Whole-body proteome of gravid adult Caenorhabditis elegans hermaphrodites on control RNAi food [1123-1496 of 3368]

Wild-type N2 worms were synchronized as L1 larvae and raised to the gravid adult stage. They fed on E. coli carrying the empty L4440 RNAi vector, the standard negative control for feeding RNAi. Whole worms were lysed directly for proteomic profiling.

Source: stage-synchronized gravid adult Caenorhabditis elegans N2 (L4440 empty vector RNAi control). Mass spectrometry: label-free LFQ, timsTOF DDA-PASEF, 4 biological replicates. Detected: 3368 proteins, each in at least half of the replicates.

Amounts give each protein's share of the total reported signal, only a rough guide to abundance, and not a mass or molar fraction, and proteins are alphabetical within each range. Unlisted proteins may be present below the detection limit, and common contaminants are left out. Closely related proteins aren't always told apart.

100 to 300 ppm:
5'-AMP-activated protein kinase catalytic subunit alpha-2 (aak-2); acetyl-CoA carboxylase (accC); Probable acyl-coenzyme A oxidase acox-1.5 (acox-1.5); multidrug efflux system (acrA); Alcohol dehydrogenase 1 (adh-1); KH domain-containing protein akap-1 (akap-1); Probable delta-1-pyrroline-5-carboxylate synthase (alh-13); Apoptosis-linked gene 2-interacting protein X 1 (alx-1); DNA-directed RNA polymerase II subunit RPB1 (ama-1); Adenine phosphoribosyltransferase (aprt-1); 3-deoxy-D-arabino-heptulosonate-7-phosphate synthase, phenylalanine r (aroG); Actin-related protein 2 (arx-2); Probable ATP synthase subunit g 1, mitochondrial (asg-1).
asparagine synthetase B (asnB); Aspartic protease 4 (asp-4); F0F1 ATP synthase subunit gamma (atpG); Ataxin-2 homolog (atx-2); BAG family molecular chaperone regulator 1 (bag-1); outer membrane lipoprotein (lipocalin) (blc); Mitotic checkpoint protein bub-3 (bub-3); Putative carbonic anhydrase 3 (cah-3); F-actin-capping protein subunit alpha (cap-1); GTP cyclohydrolase 1 (cat-4); curved DNA-binding protein, DnaJ-like protein (cbpA); Probable holocytochrome-c-type synthase (cchl-1); Probable Hsp90 co-chaperone cdc37 (cdc-37).
Cell division control protein 42 homolog (cdc-42); Cyclin-dependent kinase 1 (cdk-1); Calponin homology domain-containing protein (chdp-1); C-type lectin domain-containing protein 87 (clec-87); Calnexin (cnx-1); Cuticle collagen 19 (col-19); Probable coatomer subunit delta (copd-1); Coatomer subunit epsilon (cope-1); Chondroitin proteoglycan 1 (cpg-1); Cathepsin B-like cysteine proteinase 4 (cpr-4); DNA-binding transcriptional dual regulator (crp); COP9 signalosome complex subunit 4 (csn-4); Cytochrome c oxidase subunit 2 (ctc-2).
Serine carboxypeptidase ctsa-1.2 (ctsa-1.2); Peptidyl-prolyl cis-trans isomerase 5 (cyn-5); Nucleolar protein dao-5 (dao-5); dipeptidyl carboxypeptidase II (dcp); D-aspartate oxidase 2 (ddo-2); Uncharacterized oxidoreductase F53C11.3 (decr-1.1); serine endoprotease, periplasmic (degQ); P-granule-associated protein deps-1 (deps-1); dihydroxyacetone kinase, N-terminal domain protein (dhaK); Dynein heavy chain, cytoplasmic (dhc-1); chaperone Hsp40, co-chaperone with DnaK (dnaJ); dipeptide transporter (dppD); Microsomal triglyceride transfer protein homolog (dsc-4).
Dynamin (dyn-1); Eukaryotic translation initiation factor 2A (eif-2A); Ribosomal RNA small subunit methyltransferase nep-1 (emg-1); Laminin-like protein epi-1 (epi-1); Putative phospholipase B-like 2 (F09B12.3); Uncharacterized protein F13E6.1 (F13E6.1); Uncharacterized protein F15G9.1 (F15G9.1); Calcium load-activated calcium channel homolog (F22B5.10); Phosphatidylethanolamine-binding protein homolog F40A3.3 (F40A3.3); acyl carrier protein S-malonyltransferase (fabD); 3-oxoacyl- (fabG); Delta(9)-fatty-acid desaturase fat-6 (fat-6); formate dehydrogenase-O, major subunit (fdoG).
formate dehydrogenase-O, Fe-S subunit (fdoH); ferric citrate outer membrane transporter (fecA); Protein phosphatase fem-2 (fem-2); Signal Recognition Particle (SRP) component with 4.5S RNA (ffs) (ffh); ferric uptake regulator (fur); predicted subunit with GalU (galF); Germinal center kinase 1 (gck-1); Elongation factor G, mitochondrial (gfm-1); Globin-like protein (glb-1); Female germline-specific tumor suppressor gld-1 (gld-1); glycogen phosphorylase (glgP); ATP-dependent RNA helicase glh-4 (glh-4); GMP reductase (gmpr-1).
SAM50-like protein gop-3 (gop-3); NAD(P)H-dependent glycerol-3-phosphate dehydrogenase (gpsA); transcription elongation factor GreA (greA); Glycogen synthase kinase-3 (gsk-3); Gelsolin-like protein 1 (gsnl-1); DNA gyrase subunit B (gyrB); protease, ATP-dependent zinc-metallo (hflB); Histone H1.4 (hil-4); histidyl-tRNA synthetase (hisS); Heme transporter hrg-4 (hrg-4); HU, DNA-binding transcriptional regulator, alpha subunit (hupA); Intermediate filament protein ifb-1 (ifb-1); isoleucyl-tRNA synthetase (ileS).
Intramembrane protease 2 (imp-2); Putative tricarboxylate transport protein, mitochondrial (K11H3.3); Uncharacterized protein K12H4.5 (K12H4.5); cAMP-dependent protein kinase catalytic subunit (kin-1); La-related protein 1 (larp-1); Fatty acid-binding protein homolog 3 (lbp-3); D-lactate dehydrogenase (ldhA); 32 kDa beta-galactoside-binding lectin lec-3 (lec-3); CCR4-NOT transcription complex subunit let-711 (let-711); leucyl-tRNA synthetase (leuS); Protein lin-41 (lin-41); Probable histone-binding protein lin-53 (lin-53); Pescadillo homolog (lpd-7).
Aminopeptidase ltah-1.1 (ltah-1.1); Lysozyme-like protein 1 (lys-1); Protein mago nashi homolog (mag-1); maltodextrin phosphorylase (malP); Mannosyl-oligosaccharide 1,2-alpha-mannosidase mans-2 (mans-2); Microtubule-associated protein homolog maph-1.1 (maph-1.1); Ubiquitin carboxyl-terminal hydrolase 7 (math-33); DNA replication licensing factor mcm-4 (mcm-4); DNA replication licensing factor mcm-5 (mcm-5); methionyl-tRNA synthetase (metG); Succinate dehydrogenase cytochrome b560 subunit, mitochondrial (mev-1); transcription-repair coupling factor (mfd); scaffolding protein for murein synthesizing machinery (mipA).
Probable methylmalonyl-CoA mutase, mitochondrial (mmcm-1); molybdopterin biosynthesis protein B (moaB); MICOS complex subunit MIC27 (moma-1); Mannose-P-dolichol utilization defect 1 protein homolog (mpdu-1); Multidrug resistance-associated protein 5 (mrp-5); Small ribosomal subunit protein uS9m (mrps-9); mRNA transport homolog 4 (mtr-4); Methionine synthase reductase (mtrr-1); Single-stranded DNA-binding protein, mitochondrial (mtss-1); Transmembrane matrix receptor MUP-4 (mup-4); NAD synthetase (nadE); glucosamine-6-phosphate deaminase (nagB); Probable NADH dehydrogenase [ubiquinone] 1 alpha subcomplex subunit 5 (ndua-5).
Probable NADH dehydrogenase [ubiquinone] 1 beta subcomplex subunit 2, mitochondrial (ndub-2); Probable NADH dehydrogenase [ubiquinone] iron-sulfur protein 6, mitochondrial (nduf-6); predicted outer membrane lipoprotein (nlpD); Probable glycylpeptide N-tetradecanoyltransferase (nmt-1); Nucleolar GTP-binding protein 1 (nog-1); Protein SEC13 homolog (npp-20); Nicalin (nra-2); Nicotinic receptor-associated protein 4 (nra-4); Vesicle-fusing ATPase (nsf-1); osmolarity response regulator (ompR); trehalose-6-phosphate synthase (otsA); Integrin beta pat-3 (pat-3); pyridoxal phosphate biosynthetic protein (pdxJ).
aminopeptidase N (pepN); proline aminopeptidase P II (pepP); phosphoglucomutase (pgm); Prolyl 4-hydroxylase subunit alpha-2 (phy-2); Serine/threonine-protein kinase plk-1 (plk-1); predicted peptidase required for the maturation and secretion of th (pmbA); DNA polymerase I (polA); putrescine transporter subunit: periplasmic-binding component of ABC (potF); phosphoenolpyruvate carboxylase (ppc); Serine/threonine-protein phosphatase 2A regulatory subunit pptr-1 (pptr-1); oligopeptidase A (prlC); regulatory protein for phage-shock-protein operon (pspA); phosphate transporter subunit (pstS).
phosphoribosylaminoimidazole-succinocarboxamidesynthase (purC); phosphoribosylformylglycinamidine synthase (purL); dihydroorotase (pyrC); D-ribose transporter subunit (rbsB); Probable rho GDP-dissociation inhibitor (rhi-1); ATP-dependent RNA helicase (rhlB); 50S ribosomal protein L9 (rplI); 50S ribosomal protein L15 (rplO); 50S ribosomal protein L32 (rpmF); 50S ribosomal protein L33 (rpmG); RNA polymerase sigma factor (rpoD); 30S ribosomal protein S8 (rpsH); Ribosomal protein S6 kinase beta (rsks-1).
Probable splicing factor, arginine/serine-rich 4 (rsp-4); RuvB-like 2 (ruvb-2); Mitochondrial import inner membrane translocase subunit TIM50 (scpl-4); succinate dehydrogenase, FeS subunit (sdhB); translocase (secA); Suppressor/enhancer of lin-12 protein 9 (sel-9); Peroxidase skpo-1 (skpo-1); Skp1-related protein (skr-1); FKBP-type peptidyl prolyl cis-trans isomerase (rotamase) (slyD); U5 small nuclear ribonucleoprotein 200 kDa helicase (snrp-200); superoxide dismutase, Fe (sodB); superoxide dismutase, Cu, Zn (sodC); Signal peptidase complex subunit 3 (spcs-3).
Serine palmitoyltransferase 3 (sptl-3); Signal recognition particle subunit SRP68 (srpa-68); Stomatin-like protein stl-1 (stl-1); succinyl-CoA synthetase subunit alpha (sucD); Glucosamine-6-phosphate deaminase (T03F6.3); predicted oxidoreductase, NADP(H)-dependent aldo-keto reductase (tas); Tyramine beta-hydroxylase (tbh-1); L-threonine 3-dehydrogenase (tdh); Protein tfg-1 (tfg-1); Cytotoxic granule-associated RNA binding protein tiar-1 (tiar-1); Probable mitochondrial import inner membrane translocase subunit tin-44 (tin-44); Mitochondrial import receptor subunit tomm-70 (tomm-70); thiol peroxidase (tpx).
Elongation factor Ts, mitochondrial (tsfm-1); TWiK family of potassium channels protein 18 (twk-18); Splicing factor U2AF 65 kDa subunit (uaf-1); Ubiquitin-conjugating enzyme E2 ubc-18 (ubc-18); Probable ubiquitin-conjugating enzyme E2 7 (ubc-7); UBX domain-containing protein 1 (ubxn-1); UBX domain-containing protein 2 (ubxn-2); soluble pyridine nucleotide transhydrogenase (udhA); Ubiquitin-conjugating enzyme E2 variant 1 (uev-1); Ubiquitin fusion degradation protein 1 homolog (ufd-1); Ubiquitin fusion degradation protein 3 homolog (ufd-3); Uridine 5'-monophosphate synthase (umps-1); Protein unc-112 (unc-112).
V-type proton ATPase 116 kDa subunit a 1 (unc-32); Probable histone chaperone asf-1 (unc-85); Muscle M-line assembly protein unc-89 (unc-89); Uridine and thymidine phosphorylase (upp-1); Ubiquitin carboxyl-terminal hydrolase 14 (usp-14); valyl-tRNA synthetase (valS); Argonaute protein wago-4 (wago-4); Aldehyde dehydrogenase (WBGene00000113); Aldehyde dehydrogenase (WBGene00000116); WBGene00000122; WBGene00000987; WBGene00001031; WBGene00001037.
WBGene00001073; WBGene00001132; WBGene00001156; Peptidylprolyl isomerase (WBGene00001430); WBGene00001602; WBGene00001607; WBGene00001692; WBGene00001768; WBGene00001971; WBGene00002075; Innexin (WBGene00002137); WBGene00002247; Galectin (WBGene00002265).
Galectin (WBGene00002268); DNA helicase (WBGene00003154); DNA replication licensing factor MCM7 (WBGene00003159); Nucleolar GTP-binding protein 2 (WBGene00003596); WBGene00003794; Nuclear pore protein (WBGene00003799); WBGene00003829; WBGene00003996; Piwi-like protein (WBGene00004178); WBGene00004203; WBGene00004315; WBGene00004410; Secretory carrier-associated membrane protein (WBGene00004743).
WBGene00004755; WBGene00005643; WBGene00005648; WBGene00006493; WBGene00006503; WBGene00006504; Tubulin alpha chain (WBGene00006530); WBGene00008375; WBGene00008415; Dipeptidyl peptidase 3 (WBGene00008532); WBGene00008694; WBGene00009035; WBGene00009334.
WBGene00009394; WBGene00009436; WBGene00009829; WBGene00009993; WBGene00010084; WBGene00010139; WBGene00010204; WBGene00010564; WBGene00010582; WBGene00010625; WBGene00010685; WBGene00010908; WBGene00010911.
WBGene00010984; WBGene00011050; WBGene00011182; Sideroflexin (WBGene00011440); WBGene00011771; WBGene00012007; WBGene00012149; WBGene00012407; WBGene00012481; WBGene00012538; WBGene00012600; S-formylglutathione hydrolase (WBGene00013018); WBGene00013094.
WBGene00013168; WBGene00013263; WBGene00013347; WBGene00013360; WBGene00013804; UDP-glucuronosyltransferase (WBGene00013901); WBGene00014204; WBGene00015021; WBGene00015164; WBGene00015297; WBGene00015551; WBGene00015780; WBGene00015927.
WBGene00015954; WBGene00016278; WBGene00016419; WBGene00016594; Aspartate aminotransferase (WBGene00016652); WBGene00016722; WBGene00016837; WBGene00017065; WBGene00017262; WBGene00017317; Ribosome assembly factor mrt4 (WBGene00017347); WBGene00017536; WBGene00017537.
WBGene00018161; WBGene00018302; WBGene00018797; WBGene00018991; WBGene00019209; Ubiquitin carboxyl-terminal hydrolase (WBGene00019259); WBGene00019664; WBGene00019778; WBGene00019895; WBGene00020110; WBGene00020382; WBGene00020446; WBGene00020579.
Putative UDP-glucuronosyltransferase ugt-12 (WBGene00020592); Phospholipid-transporting ATPase (WBGene00020784); WBGene00020788; Epoxide hydrolase (WBGene00020909); WBGene00020931; WBGene00021305; WBGene00021551; WBGene00021595; WBGene00021641; WBGene00021754; WBGene00021791; NADH dehydrogenase (WBGene00021849); WBGene00021854.
Autophagy-related protein 3 (WBGene00021922); WBGene00021933; WBGene00022069; WBGene00022146; WBGene00022178; WBGene00022425; WBGene00043097; WBGene00044026; WBGene00044696; Ribosome biogenesis protein WDR12 homolog (wdr-12); L-2-hydroxyglutarate dehydrogenase, mitochondrial (Y45G12B.3); Putative phospholipase B-like 3 (Y54F10AM.8); Phosphatidate cytidylyltransferase, mitochondrial (Y71F9B.2).
Uncharacterized protein Y92H12BR.3 (Y92H12BR.3); predicted glutaminase (ybaS); hypothetical protein (ybiU); predicted lipoprotein (ydcL); predicted diguanylate cyclase (yddV); predicted oxidoreductase (ydhF); predicted lipoprotein (yeaY); predicted lipoprotein (yfiO); putative global regulator (ygfZ); hypothetical protein (ygiW); predicted transporter subunit: ATP-binding component of ABC superfa (yhbG); hypothetical protein (yhcB); predicted oxidoreductase, Zn-dependent and NAD(P)-binding (yhdH).
hypothetical protein (yhhW); multidrug resistance efflux transporter (yhiU); hypothetical protein (yiaF); predicted glutathione S-transferase (yibF); hypothetical protein (yicC); hypothetical protein (ymdB); predicted oxidoreductase with NAD(P)-binding Rossmann-fold domain (yohF); Probable ATP-dependent RNA helicase DDX55 homolog (ZK512.2); Probable mannose-6-phosphate isomerase (ZK632.4); Zinc finger protein ztf-7 (ztf-7).